**Tc00.1047053509157.60 1-acyl-sn-glycerol-3-phosphate acyltransferase, putative in Trypanosoma cruzi [Q4DTE0]**

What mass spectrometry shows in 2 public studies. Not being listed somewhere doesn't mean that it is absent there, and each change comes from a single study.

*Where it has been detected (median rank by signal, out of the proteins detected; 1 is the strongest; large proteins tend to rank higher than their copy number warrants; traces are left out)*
* cultured cells  rank 1100 of 3200 (1 study)
* cultured cells (Trypanosoma cruzi with Rattus norvegicus)  rank 1700 of 3100 (1 study)
* epimastigotes  rank 3600 of 7500 (1 study)

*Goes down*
* amastigotes vs epimastigotes [Trypanosoma cruzi Sylvio X10 amastigotes purified from infected H9-C2 cardiomyocyte cultures vs Trypanosoma cruzi Sylvio X10 epimastigotes from axenic culture]: 2× (n=4)
* cell-derived trypomastigotes vs epimastigotes [Trypanosoma cruzi Sylvio X10 cell culture-derived trypomastigotes from infected H9-C2 cardiomyocyte cultures vs Trypanosoma cruzi Sylvio X10 epimastigotes from axenic culture]: 1.9× (n=4)